== pck2, Protein kinase C-like 2, Schizosaccharomyces pombe ==

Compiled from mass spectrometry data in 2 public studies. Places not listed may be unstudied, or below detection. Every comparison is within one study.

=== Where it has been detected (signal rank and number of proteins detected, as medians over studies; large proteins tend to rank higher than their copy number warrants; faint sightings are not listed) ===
* cultured cells [rank 2300 of 3600 (1 study)]

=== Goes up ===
* phosphate-free medium for 12 h vs before starvation — Schizosaccharomyces pombe whole-cell lysates — 1.4x
* phosphate-free medium for 24 h vs before starvation — Schizosaccharomyces pombe whole-cell lysates — 1.4x